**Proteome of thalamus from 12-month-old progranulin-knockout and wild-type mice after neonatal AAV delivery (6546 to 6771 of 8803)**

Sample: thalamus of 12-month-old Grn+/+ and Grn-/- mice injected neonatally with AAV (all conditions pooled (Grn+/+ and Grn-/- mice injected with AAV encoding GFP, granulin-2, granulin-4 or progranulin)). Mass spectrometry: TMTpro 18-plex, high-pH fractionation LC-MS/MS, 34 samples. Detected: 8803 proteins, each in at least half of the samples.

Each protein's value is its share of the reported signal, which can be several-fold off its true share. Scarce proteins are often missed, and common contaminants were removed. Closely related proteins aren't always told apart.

6546. Ntng2 – Netrin-G2 [J3QNA0]; 9.1 ppm
6547. Cgref1 – Cell growth regulator with EF hand domain protein 1 [E9QPK1]; 9.1 ppm
6548. Mon1a – Vacuolar fusion protein MON1 homolog A [A0A0R4J0D5]; 9.1 ppm
6549. Noc2l – Nucleolar complex protein 2 homolog [J3QK52]; 9.1 ppm
6550. Rhbdl1 – Rhomboid-related protein 1 [Q8VC82]; 9.1 ppm
6551. Sod3 – Extracellular superoxide dismutase [Cu-Zn] [O09164]; 9.1 ppm
6552. Bop1 – Ribosome biogenesis protein BOP1 [Q3TIJ5]; 9.1 ppm
6553. Otub2 – Ubiquitin thioesterase OTUB2 [Q9CQX0]; 9.1 ppm
6554. Ap4m1 – AP-4 complex subunit mu-1 [Q9JKC7]; 9.1 ppm
6555. Gstm2 – Glutathione S-transferase Mu 2 [P15626]; 9.1 ppm
6556. Abhd5 – 1-acylglycerol-3-phosphate O-acyltransferase ABHD5 [Q9DBL9]; 9.1 ppm
6557. Exosc3 – KH_dom_type_1 domain-containing protein [A0A1S6GWI6]; 9.1 ppm
6558. Dmap1 – DNA methyltransferase 1-associated protein 1 [Q9JI44]; 9.1 ppm
6559. Ndn – Necdin [P25233]; 9.1 ppm
6560. Lbhd2 – LBH domain-containing 2 [G3UW55]; 9.1 ppm
6561. Kcnj12 – ATP-sensitive inward rectifier potassium channel 12 [P52187]; 9.1 ppm
6562. Zeb2 – Zinc finger E-box-binding homeobox 2 [H9H9S3]; 9.1 ppm
6563. Yrdc – Threonylcarbamoyl-AMP synthase [Q3U5F4]; 9 ppm
6564. Mapk14 – Mitogen-activated protein kinase 14 [P47811]; 9 ppm
6565. Rnf41 – E3 ubiquitin-protein ligase NRDP1 [Q8BH75]; 9 ppm
6566. Ppie – Peptidyl-prolyl cis-trans isomerase E [Q9QZH3]; 9 ppm
6567. Smpdl3b – Acid sphingomyelinase-like phosphodiesterase 3b [P58242]; 9 ppm
6568. Smg7 – Nonsense-mediated mRNA decay factor SMG7 [Q5RJH6]; 9 ppm
6569. Trafd1 – TRAF-type zinc finger domain-containing protein 1 [Q3UDK1]; 9 ppm
6570. Nos3 – Nitric oxide synthase [Q8C5P3]; 9 ppm
6571. Ube2b – Ubiquitin-conjugating enzyme E2 B [P63147]; 9 ppm
6572. Edem3 – ER degradation-enhancing alpha-mannosidase-like protein 3 [Q2HXL6]; 9 ppm
6573. Limd1 – LIM domain-containing protein 1 [Q9QXD8]; 9 ppm
6574. Cbfb – Uncharacterized protein [Q3UYR3]; 9 ppm
6575. Pik3ip1 – Phosphoinositide-3-kinase-interacting protein 1 [Q7TMJ8]; 9 ppm
6576. Mtif3 – Translation initiation factor IF-3, mitochondrial [Q9CZD5]; 9 ppm
6577. Prag1 – Inactive tyrosine-protein kinase PRAG1 [Q571I4]; 9 ppm
6578. Ftsj1 – tRNA (cytidine(32)/guanosine(34)-2'-O)-methyltransferase [Q8CBC7]; 9 ppm
6579. Cptp – Ceramide-1-phosphate transfer protein [Q8BS40]; 9 ppm
6580. Polr2j – DNA-directed RNA polymerase II subunit RPB11 [Q6PI63]; 9 ppm
6581. Col25a1 – Collagen alpha-1(XXV) chain [V9GWX5]; 9 ppm
6582. Stk38 – Serine/threonine-protein kinase 38 [Q91VJ4]; 8.9 ppm
6583. Cmc4 – Cx9C motif-containing protein 4 [Q61908]; 8.9 ppm
6584. Cln5 – Bis(monoacylglycero)phosphate synthase CLN5 [Q3UMW8]; 8.9 ppm
6585. Ss18l1 – Calcium-responsive transactivator [Q8BW22]; 8.9 ppm
6586. Srd5a3 – Polyprenal reductase [Q9WUP4]; 8.9 ppm
6587. Polr2i – DNA-directed RNA polymerase II subunit RPB9 [P60898]; 8.9 ppm
6588. Gpr180 – Integral membrane protein GPR180 [Q8BPS4]; 8.9 ppm
6589. Esam – Endothelial cell-selective adhesion molecule [Q925F2]; 8.9 ppm
6590. Cgnl1 – Cingulin-like protein 1 [Q6AW69]; 8.9 ppm
6591. Eogt – EGF domain-specific O-linked N-acetylglucosamine transferase [Q8BYW9]; 8.9 ppm
6592. Rsbn1 – Lysine-specific demethylase 9 [Q80T69]; 8.9 ppm
6593. Galnt1 – Polypeptide N-acetylgalactosaminyltransferase 1 [O08912]; 8.9 ppm
6594. Rfesd – Rieske domain-containing protein [Q8K2P6]; 8.9 ppm
6595. Pde1c – Dual specificity calcium/calmodulin-dependent 3',5'-cyclic nucleotide phosphodiesterase 1C [Q64338]; 8.9 ppm
6596. Nr2c2 – Uncharacterized protein [Q3U015]; 8.8 ppm
6597. Amigo2 – Amphoterin-induced protein 2 [Q80ZD9]; 8.8 ppm
6598. Mtg1 – Mitochondrial ribosome-associated GTPase 1 [Q8R2R6]; 8.8 ppm
6599. Acss3 – Acyl-CoA synthetase short-chain family member 3, mitochondrial [Q14DH7]; 8.8 ppm
6600. Grin2c – Glutamate receptor ionotropic, NMDA 2C [Q01098]; 8.8 ppm
6601. Lurap1 – Leucine rich adaptor protein 1 [Q9D6I9]; 8.8 ppm
6602. Ssh1 – Protein phosphatase Slingshot homolog 1 [Q76I79]; 8.8 ppm
6603. Sdhaf1 – Succinate dehydrogenase assembly factor 1, mitochondrial [Q3U276]; 8.8 ppm
6604. Exosc5 – Exosome complex component RRP46 [Q9CRA8]; 8.8 ppm
6605. Slc35e1 – Solute carrier family 35 member E1 [Q8CD26]; 8.8 ppm
6606. Cacna1d – Voltage-dependent L-type calcium channel subunit alpha-1D [Q99246]; 8.8 ppm
6607. Ankrd40 – Ankyrin repeat domain-containing protein 40 [Q5SUE8]; 8.8 ppm
6608. COA4 – Cytochrome c oxidase assembly factor 4 homolog, mitochondrial [Q8BT51]; 8.7 ppm
6609. Cdk5r2 – Cdk5r2 protein [Q496T6]; 8.7 ppm
6610. Clock – Circadian locomoter output cycles protein kaput [O08785]; 8.7 ppm
6611. Cacna1i – Voltage-dependent T-type calcium channel subunit alpha [E9Q7P2]; 8.7 ppm
6612. Tbc1d19 – TBC1 domain family, member 19 [Q8VDV7]; 8.7 ppm
6613. Plppr1 – Phospholipid phosphatase-related protein type 1 [Q8BFZ2]; 8.7 ppm
6614. Gm19935 – Predicted gene, 19935 [A0A1B0GSF9]; 8.7 ppm
6615. Rbm5 – RNA-binding protein 5 [Q91YE7]; 8.7 ppm
6616. Cdh20 – Cadherin-20 [Q9Z0M3]; 8.7 ppm
6617. Mdk – Uncharacterized protein [Q8BN87]; 8.7 ppm
6618. Stox2 – Storkhead-box protein 2 [Q499E5]; 8.7 ppm
6619. Vamp8 – Vesicle-associated membrane protein 8 [A0A0R4J0R1]; 8.7 ppm
6620. Sigmar1 – Sigma non-opioid intracellular receptor 1 [O55242]; 8.7 ppm
6621. Plekhg3 – Pleckstrin homology domain-containing family G member 3 [Q4VAC9]; 8.7 ppm
6622. Wdr43 – WD repeat-containing protein 43 [Q6ZQL4]; 8.7 ppm
6623. Creg2 – Protein CREG2 [Q8BGC9]; 8.6 ppm
6624. Ccdc186 – Coiled-coil domain-containing protein 186 [Q8C9S4]; 8.6 ppm
6625. Tia1 – Cytotoxic granule associated RNA binding protein TIA1 [P52912]; 8.6 ppm
6626. Flt1 – Vascular endothelial growth factor receptor 1 [P35969]; 8.6 ppm
6627. Rpl14 – Large ribosomal subunit protein eL14 [Q9CR57]; 8.6 ppm
6628. Slc10a4 – Sodium/bile acid cotransporter 4 [Q3UEZ8]; 8.6 ppm
6629. Tmem160 – Transmembrane protein 160 [Q9D938]; 8.6 ppm
6630. Cxxc1 – Uncharacterized protein [Q3UIZ4]; 8.6 ppm
6631. Gpc3 – Glypican-3 [Q8CFZ4]; 8.6 ppm
6632. Lhfpl2 – LHFPL tetraspan subfamily member 2 protein [Q8BGA2]; 8.6 ppm
6633. Grp – Gastrin-releasing peptide [Q8R1I2]; 8.6 ppm
6634. Fbxo31 – F-box only protein 31 [Q3TQF0]; 8.5 ppm
6635. Rnaseh2a – Ribonuclease [Q05C51]; 8.5 ppm
6636. Nol9 – Polynucleotide 5'-hydroxyl-kinase NOL9 [Q3TZX8]; 8.5 ppm
6637. Zdhhc9 – Palmitoyltransferase ZDHHC9 [P59268]; 8.5 ppm
6638. Ankrd27 – Ankyrin repeat domain-containing protein 27 [Q3UMR0]; 8.5 ppm
6639. Ralgps2 – Ras-specific guanine nucleotide-releasing factor RalGPS2 [Q9ERD6]; 8.5 ppm
6640. Xylb – Xylb protein [Q66JV3]; 8.5 ppm
6641. Ift46 – Intraflagellar transport protein 46 homolog [A0A1L1SR19]; 8.5 ppm
6642. Cwc22 – Pre-mRNA-splicing factor CWC22 homolog [B1AYU7]; 8.5 ppm
6643. Rap1a – Ras-related protein Rap-1A [P62835]; 8.5 ppm
6644. Tssc4 – U5 small nuclear ribonucleoprotein TSSC4 [Q9JHE7]; 8.5 ppm
6645. Men1 – Menin [A0A0R4J1I3]; 8.5 ppm
6646. Kti12 – Protein KTI12 homolog [Q9D1R2]; 8.5 ppm
6647. Ggh – Gamma-glutamyl hydrolase [Q9Z0L8]; 8.5 ppm
6648. Stxbp2 – Syntaxin-binding protein 2 [Q64324]; 8.4 ppm
6649. Nosip – Nitric oxide synthase-interacting protein [Q9D6T0]; 8.4 ppm
6650. Eif2ak4 – eIF-2-alpha kinase GCN2 [Q9QZ05]; 8.4 ppm
6651. Ano4 – Anoctamin-4 [Q8C5H1]; 8.4 ppm
6652. Exosc8 – Exosome complex component RRP43 [Q9D753]; 8.4 ppm
6653. Dnajc28 – DnaJ homolog subfamily C member 28 [E9Q1L7]; 8.4 ppm
6654. 2510002D24Rik – RIKEN cDNA 2510002D24 gene [A0A087WSJ3]; 8.4 ppm
6655. Gpr89 – Golgi pH regulator [Q8BS95]; 8.4 ppm
6656. Jun – Transcription factor Jun [P05627]; 8.4 ppm
6657. Trpc3 – Short transient receptor potential channel 3 [Q9QZC1]; 8.4 ppm
6658. Lrp8 – Low-density lipoprotein receptor-related protein 8 [A0A571BE80]; 8.4 ppm
6659. Ssbp3 – Single-stranded DNA-binding protein 3 [Q9D032]; 8.3 ppm
6660. Mphosph8 – M-phase phosphoprotein 8 [Q3TYA6]; 8.3 ppm
6661. Gpnmb – PKD domain-containing protein [Q3TWC7]; 8.3 ppm
6662. Gabra5 – Gamma-aminobutyric acid receptor subunit alpha-5 [Q8BHJ7]; 8.3 ppm
6663. Rhoq – Rho-related GTP-binding protein RhoQ [Q8R527]; 8.3 ppm
6664. Kpna2 – Importin subunit alpha-1 [P52293]; 8.3 ppm
6665. Rbm27 – RNA-binding protein 27 [Q5SFM8]; 8.3 ppm
6666. Mospd1 – MSP domain-containing protein [Q3UT40]; 8.3 ppm
6667. Map3k20 – Mitogen-activated protein kinase kinase kinase 20 [Q9ESL4]; 8.3 ppm
6668. Mthfs – 5-formyltetrahydrofolate cyclo-ligase [Q3TYX5]; 8.3 ppm
6669. Atp4a – Potassium-transporting ATPase alpha chain 1 [Q64436]; 8.3 ppm
6670. Jph1 – Junctophilin-1 [Q9ET80]; 8.3 ppm
6671. Car7 – Carbonic anhydrase 7 [G3XA26]; 8.3 ppm
6672. Pde9a – Phosphodiesterase [Q8BSU4]; 8.3 ppm
6673. Tex10 – Testis-expressed protein 10 [Q3URQ0]; 8.3 ppm
6674. Slc12a1 – Solute carrier family 12 member 1 [A2AQ51]; 8.3 ppm
6675. Rbm15b – Putative RNA-binding protein 15B [Q6PHZ5]; 8.3 ppm
6676. Dpy19l4 – Probable C-mannosyltransferase DPY19L4 [A2AJQ3]; 8.2 ppm
6677. Slc4a2 – Anion exchange protein [Q3UGM4]; 8.2 ppm
6678. 0610012G03Rik – RIKEN cDNA 0610012G03 gene [A0A0J9YTR2]; 8.2 ppm
6679. Ocln – Occludin [Q61146]; 8.2 ppm
6680. Tmem25 – Ig-like domain-containing protein [Q3U4J4]; 8.2 ppm
6681. Ift27 – Intraflagellar transport protein 27 homolog [Q9D0P8]; 8.2 ppm
6682. Pm20d1 – N-fatty-acyl-amino acid synthase/hydrolase PM20D1 [Q8C165]; 8.2 ppm
6683. Coq4 – Ubiquinone biosynthesis protein COQ4 homolog, mitochondrial [Q8BLS2]; 8.2 ppm
6684. Fbxo45 – F-box/SPRY domain-containing protein 1 [Q8K3B1]; 8.2 ppm
6685. Thg1l – Probable tRNA(His) guanylyltransferase [Q9CY52]; 8.2 ppm
6686. Dbndd1 – Dysbindin domain-containing protein 1 [Q9CZ00]; 8.2 ppm
6687. Smim20 – Small integral membrane protein 20 [D3Z7Q2]; 8.1 ppm
6688. Rnf185 – E3 ubiquitin-protein ligase RNF185 [Q91YT2]; 8.1 ppm
6689. Srsf12 – Serine/arginine-rich-splicing factor 12 [A3KG57]; 8.1 ppm
6690. Eppk1 – Epiplakin [A0A2I3BRT4]; 8.1 ppm
6691. Spg11 – Spatacsin [Q3UHA3]; 8.1 ppm
6692. Slc41a3 – Solute carrier family 41 member 3 [G3X937]; 8.1 ppm
6693. Sf3b4 – Splicing factor 3B subunit 4 [Q8QZY9]; 8.1 ppm
6694. Frg1 – Protein FRG1 [P97376]; 8.1 ppm
6695. Clcn5 – H(+)/Cl(-) exchange transporter 5 [Q9WVD4]; 8.1 ppm
6696. Rchy1 – Ring finger and CHY zinc finger domain containing 1 [Q8R593]; 8.1 ppm
6697. Card19 – Caspase recruitment domain-containing protein 19 [Q9D1I2]; 8.1 ppm
6698. Slain1 – SLAIN motif-containing protein 1 [F7D4S5]; 8.1 ppm
6699. Tbl3 – Transducin beta-like protein 3 [Q8C4J7]; 8.1 ppm
6700. D8Ertd738e – Leydig cell tumor 10 kDa protein homolog [Q8R1F0]; 8.1 ppm
6701. P2rx4 – P2X purinoceptor [D3Z5U5]; 8.1 ppm
6702. Trub1 – Pseudouridylate synthase TRUB1 [Q8C0D0]; 8.1 ppm
6703. Igh – Igh protein [Q6PJA7]; 8 ppm
6704. Sin3b – Paired amphipathic helix protein Sin3b [Q62141]; 8 ppm
6705. Ntsr2 – Neurotensin receptor type 2 [P70310]; 8 ppm
6706. Rps6ka4 – Ribosomal protein S6 kinase alpha-4 [Q9Z2B9]; 8 ppm
6707. Pcdha12 – Cadherin-related neural recepter 5 [O88192]; 8 ppm
6708. Tmem229a – Transmembrane protein 229A [B9EJI9]; 8 ppm
6709. Rtn4rl2 – Reticulon-4 receptor-like 2 [A2ATS6]; 8 ppm
6710. Q9D937 – Uncharacterized protein C11orf98 homolog; 8 ppm
6711. Qprt – Nicotinate-nucleotide pyrophosphorylase [carboxylating] [Q91X91]; 8 ppm
6712. Pon1 – Serum paraoxonase/arylesterase 1 [P52430]; 8 ppm
6713. Slco1c1 – Solute carrier organic anion transporter family member [Q66L38]; 8 ppm
6714. Ntan1 – Protein N-terminal asparagine amidohydrolase [D3YZ99]; 8 ppm
6715. Glra1 – Glycine receptor subunit alpha-1 [Q64018]; 8 ppm
6716. Gstm6 – Glutathione S-transferase Mu 6 [G5E8M7]; 8 ppm
6717. Adra1a – Alpha-1A adrenergic receptor [P97718]; 8 ppm
6718. Icam2 – Intercellular adhesion molecule 2 [P35330]; 8 ppm
6719. Tmem209 – Transmembrane protein 209 [F8WGT2]; 7.9 ppm
6720. Rfc3 – AAA domain-containing protein [Q8BY26]; 7.9 ppm
6721. Tmem164 – Uncharacterized protein [Q8C237]; 7.9 ppm
6722. Asphd1 – Aspartate beta-hydroxylase domain-containing protein 1 [Q2TA57]; 7.9 ppm
6723. Tmem178b – Transmembrane protein 178B [A0A5F8MQ13]; 7.9 ppm
6724. Lrch3 – DISP complex protein LRCH3 [B2RXP1]; 7.9 ppm
6725. Pacc1 – Proton-activated chloride channel [Q9D771]; 7.9 ppm
6726. Mcfd2 – Multiple coagulation factor deficiency protein 2 homolog [Q8K5B2]; 7.9 ppm
6727. Iffo1 – Intermediate filament family orphan 1 [F6VMG1]; 7.9 ppm
6728. Rpp40 – Ribonuclease P protein subunit p40 [G3UYU5]; 7.9 ppm
6729. Ypel5 – Protein yippee-like 5 [P62700]; 7.9 ppm
6730. Coprs – Coordinator of PRMT5 and differentiation stimulator [Q9CQ13]; 7.9 ppm
6731. Gnb3 – Guanine nucleotide-binding protein G(I)/G(S)/G(T) subunit beta-3 [Q61011]; 7.9 ppm
6732. Ighg3 – IgG3 [A0A4U9FKB1]; 7.9 ppm
6733. Secisbp2l – SECIS binding protein 2-like [A2AQE2]; 7.9 ppm
6734. Riox1 – Ribosomal oxygenase 1 [Q9JJF3]; 7.9 ppm
6735. Glce – D-glucuronyl C5-epimerase [Q9EPS3]; 7.9 ppm
6736. Prr18 – Proline-rich protein 18 [Q6PAN7]; 7.9 ppm
6737. Dohh – Deoxyhypusine hydroxylase [Q99LN9]; 7.9 ppm
6738. Urb2 – URB2 ribosome biogenesis 2 homolog (S. cerevisiae) [B9EKU4]; 7.9 ppm
6739. Zfyve16 – Zinc finger FYVE domain-containing protein 16 [Q80U44]; 7.9 ppm
6740. Fbxo38 – F-box only protein 38 [Q8BMI0]; 7.9 ppm
6741. Epn3 – ENTH domain-containing protein [Q3TZ84]; 7.8 ppm
6742. Max – Protein max [P28574]; 7.8 ppm
6743. Ctsc – Pept_C1 domain-containing protein [Q9DCV1]; 7.8 ppm
6744. Ascc2 – Activating signal cointegrator 1 complex subunit 2 [Q91WR3]; 7.8 ppm
6745. Ptbp3 – Polypyrimidine tract-binding protein 3 [G3UXA6]; 7.8 ppm
6746. Fggy – FGGY carbohydrate kinase domain-containing protein [A2AJL3]; 7.8 ppm
6747. Sppl2a – Signal peptide peptidase-like 2A [Q9JJF9]; 7.8 ppm
6748. Mzt1 – Mitotic-spindle organizing protein 1 [Q8BUR9]; 7.8 ppm
6749. Ints14 – Integrator complex subunit 14 [Q8R3P6]; 7.8 ppm
6750. Appbp2 – Amyloid protein-binding protein 2 [Q9DAX9]; 7.8 ppm
6751. Eif2ak2 – Interferon-induced, double-stranded RNA-activated protein kinase [Q03963]; 7.8 ppm
6752. Tyw3 – tRNA wybutosine-synthesizing protein 3 homolog [Q8BSA9]; 7.8 ppm
6753. Parp3 – Poly (ADP-ribose) polymerase family, member 3 [A0A5H1ZRP0]; 7.8 ppm
6754. Jagn1 – Protein jagunal homolog 1 [Q5XKN4]; 7.8 ppm
6755. Lmcd1 – LIM and cysteine-rich domains protein 1 [Q8VEE1]; 7.8 ppm
6756. Traf6 – TNF receptor-associated factor 6 [P70196]; 7.8 ppm
6757. Ubxn8 – UBX domain-containing protein [Q9D3X7]; 7.7 ppm
6758. Tmem165 – Putative divalent cation/proton antiporter TMEM165 [P52875]; 7.7 ppm
6759. Hook2 – Calponin-homology (CH) domain-containing protein [Q3UWV9]; 7.7 ppm
6760. Rab13 – Ras-related protein Rab-13 [Q9DD03]; 7.7 ppm
6761. Morc2a – ATPase MORC2A [Q69ZX6]; 7.7 ppm
6762. Ciao2b – Cytosolic iron-sulfur assembly component 2B [Q9D187]; 7.7 ppm
6763. Vwf – von Willebrand factor [Q2I0J8]; 7.7 ppm
6764. Rnase4 – Ribonuclease 4 [Q9JJH1]; 7.7 ppm
6765. Tapbp – Ig-like domain-containing protein [Q9D679]; 7.7 ppm
6766. Gid4 – Glucose-induced degradation protein 4 homolog [Q9CPY6]; 7.7 ppm
6767. Qtrt2 – Queuine tRNA-ribosyltransferase accessory subunit 2 [B8ZXI1]; 7.7 ppm
6768. Plxnb3 – Plexin-B3 [Q9QY40]; 7.7 ppm
6769. Ranbp17 – Ran-binding protein 17 [Q99NF8]; 7.7 ppm
6770. Gatc – Glutamyl-tRNA(Gln) amidotransferase subunit C, mitochondrial [Q8CBY0]; 7.7 ppm
6771. Cebpzos – Protein CEBPZOS [Q8BTE5]; 7.7 ppm